== CSTF2 Cleavage stimulation factor subunit 2, Homo sapiens (entries 1 to 264 of 794) ==

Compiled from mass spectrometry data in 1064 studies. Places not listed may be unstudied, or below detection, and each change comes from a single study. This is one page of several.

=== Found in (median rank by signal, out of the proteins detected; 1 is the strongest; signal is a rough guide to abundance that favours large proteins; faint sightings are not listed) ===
fibroblastic foci [no. 190 of 2700 (1 study)]
iPSC-derived midbrain progenitor cells [no. 310 of 6700 (1 study)]
tonsil [no. 280 of 5000 (1 study)]
NBL-S cells [no. 320 of 3900 (1 study)]
EA.hy926 cells [no. 470 of 7900 (2 studies, 130 to 810)]
NLF cells [no. 350 of 3600 (1 study)]
RMG-1 cells [no. 300 of 2500 (1 study)]
HMC3 cells [no. 640 of 8100 (2 studies, 530 to 760)]
jejunal enteroids [no. 590 of 6700 (1 study)]
BeWo b30 cells [no. 460 of 4000 (1 study)]
VL-17A cells [no. 620 of 6100 (1 study)]
HEK293T cells (Homo sapiens with Human immunodeficiency virus 1) [no. 250 of 800 (1 study)]
H1299 cells [no. 870 of 7300 (3 studies, 810 to 2800)]
NCI-H23 cells [no. 780 of 5400 (2 studies, 760 to 800)]
A2780 cells [no. 850 of 6100 (4 studies, 340 to 1900)]
NT2 cells [no. 850 of 6100 (2 studies, 330 to 1400)]
CD4+ T cells [no. 980 of 7700 (3 studies, 600 to 1300)]
Merkel cell carcinoma xenograft tumor (Homo sapiens with Mus musculus) [no. 1200 of 11000 (1 study)]
HGEK-16 gingival keratinocytes (Homo sapiens with Aggregatibacter aphrophilus) [no. 640 of 3300 (1 study)]
lymphoma cell lines [no. 1100 of 9100 (1 study)]
EBC-1 cells [no. 820 of 5000 (2 studies, 400 to 1200)]
OE33 cells [no. 870 of 5500 (1 study)]
Mast97 cells [no. 1100 of 8700 (1 study)]
SW480 cells [no. 960 of 6500 (7 studies, 400 to 1600)]
SKOV3-IP1 cells [no. 950 of 6300 (1 study)]
MAST109 cells [no. 1100 of 8700 (1 study)]
RPMI-8226 cells [no. 980 of 6200 (2 studies, 690 to 1300)]
A375R cells [no. 940 of 5600 (1 study)]
KCNR cells [no. 1200 of 8700 (1 study)]
HSC-6 cells [no. 720 of 3200 (1 study)]
HK-2 cells [no. 860 of 4600 (2 studies, 650 to 1100)]
OPM-2 cells [no. 1100 of 8100 (1 study)]
A431 cells [no. 1000 of 6200 (4 studies, 280 to 1900)]
CD3+ T cells [no. 710 of 3100 (1 study)]
jejunal mucosa [no. 1000 of 6400 (1 study)]
HGEK-16 gingival keratinocytes [no. 710 of 3100 (1 study)]
Huh7 xenograft tumor (Homo sapiens with Mus musculus) [no. 850 of 4400 (1 study)]
hESC-derived organoids [no. 1100 of 7200 (1 study)]
melanoma tumor [no. 680 of 2700 (1 study)]
Flp-In 293 cells [no. 1100 of 7700 (1 study)]
LS180 cells [no. 1400 of 11000 (1 study)]
HGEK-16 gingival keratinocytes (Homo sapiens with Aggregatibacter aphrophilus with Aggregatibacter actinomycetemcomitans) [no. 750 of 3300 (1 study)]
LX-2 cells [no. 1100 of 7300 (2 studies, 910 to 1300)]
kidney tubules [no. 920 of 5000 (1 study)]
conventional CD4+ T cells [no. 720 of 3000 (1 study)]
H1975 cells [no. 720 of 3000 (1 study)]
neural stem cells [no. 1200 of 8400 (2 studies, 1100 to 1300)]
HUVEC-CS cells [no. 1000 of 5900 (1 study)]
NCI-H929 cells [no. 1200 of 8500 (1 study)]
bone marrow plasma cells [no. 940 of 4900 (2 studies, 850 to 1000)]
metastatic tumor [no. 620 of 2100 (1 study)]
umbilical cord blood [no. 640 of 2200 (1 study)]
skin tumor [no. 1100 of 6500 (1 study)]
HAP1 cells [no. 1200 of 7000 (10 studies, middle half 880 to 1500)]
prostate cancer cells [no. 1200 of 7100 (3 studies, 900 to 1500)]
A431/CCKBR cells [no. 850 of 3500 (1 study)]
HEL cells [no. 1100 of 5500 (1 study)]
leukemic stem/progenitor cells [no. 1300 of 7800 (1 study)]
mobilized peripheral blood CD34+ cells [no. 1300 of 8300 (1 study)]
H460 cells [no. 1000 of 4800 (2 studies, 500 to 1500)]
LP-1 cells [no. 1300 of 8100 (1 study)]
OVCAR-8 cells [no. 1200 of 6300 (2 studies, 1100 to 1300)]
acute myeloid leukemia cells [no. 950 of 4300 (1 study)]
A375 cells [no. 1100 of 5900 (14 studies, middle half 940 to 1700)]
regulatory T cells [no. 810 of 3100 (1 study)]
JHOC-5 cells [no. 1200 of 6900 (2 studies, 1100 to 1400)]
SK-N-BE(2) cells [no. 1200 of 6600 (2 studies, 990 to 1400)]
naive pluripotent stem cells [no. 960 of 4300 (1 study)]
SK-N-BE(2) cells (Homo sapiens with Human alphaherpesvirus 3) [no. 1100 of 5600 (1 study)]
KBM-7 cells [no. 1300 of 7500 (1 study)]
MOLM-13 cells [no. 1100 of 5800 (3 studies, 910 to 2200)]
Expi293F cells [no. 870 of 3400 (1 study)]
HEK293 Flp-In cells [no. 1400 of 8400 (1 study)]
NCI-H660 cells [no. 1500 of 9500 (1 study)]
HEK293T cells [no. 1100 of 5300 (46 studies, middle half 740 to 1300)]
JJN-3 cells [no. 1400 of 8400 (1 study)]
LNCaP cells [no. 1200 of 6300 (5 studies, 740 to 1500)]
neuroblastoma cells [no. 600 of 1600 (3 studies, 530 to 1000)]
medulloblastoma tumor [no. 1400 of 8300 (1 study)]
Calu-3 cells [no. 1300 of 7400 (2 studies, 1300 to 1400)]
ventricular zone [no. 780 of 2600 (1 study)]
HCA2 fibroblasts [no. 680 of 2000 (1 study)]
SF188 cells [no. 810 of 2800 (1 study)]
Jurkat cells [no. 1200 of 6200 (15 studies, middle half 1000 to 1600)]
T-47D cells [no. 920 of 3600 (3 studies, 800 to 2500)]
U2OS cells [no. 1100 of 5400 (17 studies, middle half 840 to 1500)]
SCC-25 cells [no. 890 of 3300 (1 study)]
menstrual blood-derived mesenchymal stem cells [no. 560 of 1300 (1 study)]
CD8+ CAR-T cells [no. 1200 of 6400 (1 study)]
OVCAR-3 cells [no. 1300 of 7300 (3 studies, 930 to 1800)]
GP2d cells [no. 1200 of 6200 (1 study)]
LS174T cells [no. 940 of 3500 (1 study)]
lung adenocarcinoma cells [no. 1300 of 7100 (2 studies, 340 to 2300)]
SH-SY5Y cells [no. 1300 of 7100 (15 studies, middle half 960 to 2000)]
LS1034 cells [no. 1400 of 7900 (1 study)]
BEAS-2B cells [no. 1200 of 5100 (2 studies, 780 to 1500)]
PC-3 cells [no. 1300 of 6600 (8 studies, middle half 1100 to 1900)]
colon cancer cells [no. 1300 of 6100 (1 study)]
iPSC-derived cardiomyocytes [no. 1300 of 6300 (4 studies, 880 to 1600)]
A549 cells (Homo sapiens with Human adenovirus C serotype 5) [no. 1200 of 5600 (1 study)]
HGEK-16 gingival keratinocytes (Homo sapiens with Aggregatibacter actinomycetemcomitans) [no. 940 of 3300 (1 study)]
HEK293 cells [no. 1200 of 5500 (47 studies, middle half 1000 to 1700)]
DAOY cells [no. 1300 of 5900 (2 studies, 870 to 1600)]
HEK293T cells (Homo sapiens with Human immunodeficiency virus 2) [no. 470 of 820 (1 study)]
Panc-1 cells [no. 1300 of 5900 (7 studies, 1200 to 2500)]
AMO-1 cells [no. 1000 of 3900 (2 studies, 960 to 1100)]
Patu-T cells [no. 880 of 2800 (1 study)]
293T cells [no. 1200 of 5400 (2 studies, 880 to 1600)]
BT-474 cells [no. 1500 of 8000 (2 studies, 1000 to 2000)]
NCM460 cells [no. 620 of 1300 (1 study)]
D283 Med cells [no. 1700 of 9600 (1 study)]
OMM2.3 cells [no. 980 of 3300 (1 study)]
THP-1 cells (Homo sapiens with Semliki Forest virus) [no. 1200 of 4900 (1 study)]
WPMY-1 cells [no. 960 of 3100 (1 study)]
TIG-3 cells [no. 1400 of 6700 (1 study)]
colorectal adenoma [no. 1200 of 5200 (2 studies, 1200 to 1300)]
HD-MB03 cells [no. 1100 of 4300 (2 studies, 950 to 1300)]
NCI-H2030 cells [no. 1400 of 6500 (2 studies, 1300 to 1500)]
pancreatic neuroendocrine neoplasm [no. 1500 of 7000 (1 study)]
stem cell-derived islets [no. 1200 of 4700 (1 study)]
SK-MEL-239 cells [no. 1200 of 4700 (1 study)]
HaCaT cells [no. 1200 of 4900 (6 studies, 860 to 2300)]
SW480 and SW620 cells [no. 1100 of 3700 (1 study)]
BE(2)-C cells [no. 1300 of 5400 (2 studies, 770 to 1800)]
BJ-5ta cells [no. 1400 of 6400 (1 study)]
MV4-11 cells [no. 1400 of 6300 (6 studies, 1100 to 2700)]
ABC-1 cells [no. 1000 of 3300 (1 study)]
cholangiocytes [no. 1500 of 7500 (1 study)]
HL-60 cells [no. 1300 of 5400 (5 studies, 760 to 3000)]
Calu-3 cells (Homo sapiens with Severe acute respiratory syndrome coronavirus 2) [no. 1500 of 7400 (4 studies, 1500 to 1700)]
neural progenitor cells [no. 1400 of 6500 (4 studies, 1200 to 2500)]
KMS-34 cells [no. 1200 of 4700 (1 study)]
bile duct [no. 1200 of 4600 (1 study)]
MCF7-TR cells [no. 640 of 1300 (1 study)]
SK-N-SH cells [no. 1000 of 3300 (1 study)]
HT-29 cells [no. 1500 of 7100 (6 studies, 1000 to 2200)]
WM-266-4 cells [no. 900 of 2500 (1 study)]
pancreatic cancer cell lines [no. 1100 of 3500 (1 study)]
Kasumi-1 cells [no. 1200 of 4500 (3 studies, 1200 to 2700)]
cortical plate [no. 920 of 2600 (1 study)]
tumor [no. 1400 of 6200 (1 study)]
head and neck squamous cell carcinoma tumor [no. 1700 of 9200 (1 study)]
SK-BR-3 cells [no. 1200 of 4500 (2 studies, 770 to 1700)]
HCT-15 cells [no. 1400 of 5900 (2 studies, 160 to 2700)]
SK-N-SH cells (Homo sapiens with Severe acute respiratory syndrome coronavirus 2) [no. 1300 of 4600 (1 study)]
H292 cells [no. 750 of 1700 (1 study)]
H441 cells [no. 1600 of 7600 (3 studies, 880 to 2600)]
SUM159PT cells [no. 1400 of 6000 (4 studies, 610 to 1900)]
intestine [no. 940 of 2600 (1 study)]
jejunal enterocytes [no. 1500 of 6200 (1 study)]
LNCaP AI cells [no. 1500 of 6700 (1 study)]
brain endothelial cells [no. 1700 of 8500 (1 study)]
kidney endothelial cells [no. 1700 of 8500 (1 study)]
lymphoblastoid cells [no. 1100 of 3600 (2 studies, 930 to 1300)]
myotubes [no. 1300 of 4800 (1 study)]
HCT116 cells [no. 1300 of 5100 (30 studies, middle half 1100 to 1600)]
293T cells (Homo sapiens with Severe acute respiratory syndrome coronavirus 2) [no. 1600 of 7600 (1 study)]
SK-N-SH cells (Homo sapiens with Japanese encephalitis virus) [no. 1100 of 3200 (1 study)]
A549 cells (Homo sapiens with Influenza A virus) [no. 1600 of 7100 (4 studies, 980 to 2000)]
DLD-1 cells [no. 1200 of 3800 (9 studies, middle half 1100 to 1500)]
U-87 MG cells [no. 1700 of 7900 (2 studies, 1300 to 2100)]
Huh7 cells [no. 1600 of 7200 (11 studies, middle half 1100 to 1900)]
MDA-MB-468 cells [no. 1600 of 6700 (3 studies, 1400 to 3800)]
MD55A3 cells [no. 1700 of 7700 (1 study)]
SK-MEL-147 cells [no. 1700 of 8000 (1 study)]
ERα-CALUX cells [no. 1300 of 4700 (1 study)]
AC16 cells (Homo sapiens with Severe acute respiratory syndrome coronavirus 2) [no. 1300 of 4400 (1 study)]
SK-N-SH cells (Homo sapiens with West Nile virus) [no. 1100 of 3200 (1 study)]
iPSC-derived dopaminergic neurons [no. 1800 of 8800 (1 study)]
Huh1 cells [no. 1500 of 5900 (2 studies, 1100 to 1800)]
cultured cancer cells [no. 1800 of 8300 (1 study)]
A549-ACE2 cells [no. 1400 of 5400 (2 studies, 950 to 1900)]
HEK293A cells [no. 1300 of 4400 (1 study)]
Ramos cells [no. 1300 of 4500 (5 studies, 880 to 4200)]
LN-18 cells [no. 930 of 2300 (1 study)]
NIH:OVCAR-3 cells [no. 1400 of 4900 (1 study)]
RD cells [no. 1700 of 7700 (2 studies, 1400 to 2100)]
MDA-MB-435 cells [no. 890 of 2000 (1 study)]
lung endothelial cells [no. 1800 of 8500 (1 study)]
THP-1 macrophages [no. 1400 of 5200 (8 studies, middle half 1300 to 1800)]
epithelial cells [no. 1100 of 2900 (1 study)]
granulosa cells [no. 1400 of 4600 (3 studies, 980 to 1700)]
NT2-D1 cells [no. 1400 of 4800 (1 study)]
LM3 cells [no. 1400 of 5300 (1 study)]
MM.1S cells [no. 1500 of 5600 (8 studies, middle half 1400 to 2000)]
AGS cells [no. 1500 of 5300 (3 studies, 1200 to 1500)]
WM239A cells [no. 1700 of 7200 (1 study)]
medulloblastoma [no. 1800 of 7700 (2 studies, 1300 to 2200)]
T24 cells [no. 1300 of 4400 (4 studies, 160 to 1700)]
A549-ACE2 cells (Homo sapiens with Severe acute respiratory syndrome coronavirus 2) [no. 1500 of 5400 (2 studies, 910 to 2100)]
iPSC-derived astrocytes [no. 1700 of 6900 (3 studies, 340 to 1800)]
embryoid bodies [no. 1700 of 7200 (1 study)]
MCF10A cells [no. 1600 of 6300 (7 studies, 1100 to 2000)]
MFM223 and MDA-MB-231 cells [no. 1700 of 6900 (1 study)]
motor cortex [no. 1100 of 3000 (1 study)]
K562 cells [no. 1600 of 6000 (22 studies, middle half 950 to 2200)]
liver endothelial cells [no. 1900 of 8400 (1 study)]
brain microvascular endothelial cells [no. 1400 of 4900 (5 studies, 1000 to 2400)]
blood outgrowth endothelial cells [no. 1900 of 8300 (1 study)]
cardiac endothelial cells [no. 1900 of 8400 (1 study)]
chronic lymphocytic leukemia cells [no. 1300 of 3800 (3 studies, 770 to 1700)]
GSC456 glioblastoma stem cells [no. 1700 of 7000 (1 study)]
THP-1 cells [no. 1400 of 4400 (17 studies, middle half 1000 to 2100)]
EGI-1 cells [no. 1600 of 5800 (1 study)]
MelJuso cells [no. 1200 of 3400 (1 study)]
iPS cells [no. 1300 of 3800 (4 studies, 1100 to 1500)]
MNT-1 cells [no. 1600 of 5800 (2 studies, 1400 to 1700)]
N/TERT-1 keratinocytes [no. 1700 of 6900 (1 study)]
LUHMES cells [no. 1400 of 4700 (2 studies, 900 to 2000)]
melanoma [no. 1800 of 7300 (3 studies, 1300 to 2500)]
peripheral blood leukocytes [no. 1300 of 4100 (1 study)]
NCI-H1975 cells [no. 1900 of 7900 (1 study)]
LN-229 cells [no. 1100 of 2900 (1 study)]
skin-derived mast cells [no. 1300 of 4100 (1 study)]
induced pluripotent stem cells [no. 1800 of 7200 (17 studies, middle half 1100 to 1900)]
prostate cancer organoids [no. 1800 of 7100 (1 study)]
gastric cancer cell lines [no. 1800 of 7500 (1 study)]
HepG2 cells [no. 1700 of 6200 (19 studies, middle half 1300 to 2400)]
Burkitt lymphoma tumor [no. 1500 of 4900 (1 study)]
SW48 cells [no. 1200 of 3400 (1 study)]
RKO cells [no. 1600 of 5600 (8 studies, middle half 1400 to 2000)]
A549 cells [no. 1700 of 6200 (28 studies, middle half 1200 to 1800)]
transplanted colon organoids [no. 1500 of 4700 (1 study)]
AsPC-1 cells [no. 1300 of 4000 (3 studies, 1300 to 2200)]
rectal cancer [no. 1300 of 4000 (1 study)]
stem cell-derived cerebral organoids [no. 1600 of 5600 (1 study)]
143B cells [no. 1400 of 4500 (1 study)]
aortic endothelial cells [no. 1700 of 6100 (2 studies, 1600 to 1800)]
GAMG cells [no. 1800 of 7000 (2 studies, 1600 to 2000)]
ovarian tumor [no. 1800 of 7300 (3 studies, 1700 to 2200)]
T cells [no. 1200 of 3300 (4 studies, 950 to 1400)]
SEM cells [no. 2000 of 8100 (1 study)]
HUVEC [no. 2000 of 8900 (2 studies, 1800 to 2300)]
SK-MEL-2 cells [no. 2000 of 8000 (1 study)]
KYSE-270 cells [no. 2000 of 8300 (1 study)]
SUP-T1 cells [no. 1100 of 2700 (2 studies, 900 to 1400)]
PeTa cells [no. 1300 of 3700 (1 study)]
HFF-1 cells (Homo sapiens with Human betaherpesvirus 5) [no. 1600 of 5100 (1 study)]
MIA PaCa-2 cells [no. 1600 of 5200 (12 studies, middle half 1100 to 1800)]
MDA-MB-231 cells [no. 1500 of 4400 (36 studies, middle half 1100 to 2000)]
hTERT RPE-1 cells [no. 1900 of 7100 (3 studies, 1100 to 4600)]
glioblastoma cells [no. 1800 of 6400 (5 studies, 1400 to 4300)]
SU-DIPGXIII cells [no. 1100 of 2600 (1 study)]
A549 cells (Homo sapiens with Influenza B virus) [no. 1600 of 5300 (1 study)]
PSN1 cells [no. 2100 of 8900 (1 study)]
OCI-AML2 cells [no. 1600 of 5200 (2 studies, 900 to 2300)]
U937 cells [no. 1600 of 5400 (6 studies, 880 to 3300)]
peripheral blood mononuclear cells [no. 1700 of 5900 (5 studies, 1000 to 3300)]
NCI-H1650 cells [no. 1300 of 3300 (1 study)]
peripheral blood AML blasts [no. 1700 of 5500 (1 study)]
peripheral blood leukemia cells [no. 1700 of 5600 (3 studies, 1500 to 2000)]
AC16 cells [no. 1800 of 6500 (2 studies, 1500 to 2100)]
induced hepatocytes [no. 1700 of 5900 (1 study)]
SUIT-2.028 cells [no. 940 of 1700 (1 study)]
LM2 cells [no. 1900 of 7400 (1 study)]
activated CD4+ T cells [no. 1300 of 3400 (1 study)]
U251 cells [no. 1900 of 6600 (2 studies, 1000 to 2700)]
meibomian gland carcinoma cells [no. 1400 of 3800 (1 study)]
HMy2.C1R cells [no. 2000 of 7700 (1 study)]
B cells [no. 1200 of 2900 (3 studies, 300 to 2900)]
NCI-H1568 cells [no. 1900 of 7200 (1 study)]
Huh7 cells (Homo sapiens with Severe acute respiratory syndrome coronavirus 2) [no. 1800 of 5900 (2 studies, 1500 to 2000)]
H9 embryonic stem cells [no. 1600 of 4600 (1 study)]
H1688 cells [no. 1100 of 2200 (1 study)]